Salmo salar coro1c Coronin

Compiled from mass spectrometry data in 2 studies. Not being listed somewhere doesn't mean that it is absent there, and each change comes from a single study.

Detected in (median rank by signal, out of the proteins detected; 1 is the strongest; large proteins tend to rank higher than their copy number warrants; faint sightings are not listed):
• skin mucus — no. 310 of 860 (1 study)
• telencephalon — no. 1400 of 9700 (1 study)
• medulla oblongata — no. 1700 of 9100 (1 study)
• optic tectum — no. 1700 of 9400 (1 study)
• cerebellum — no. 2100 of 9300 (1 study)
• pituitary gland — no. 2300 of 9400 (1 study)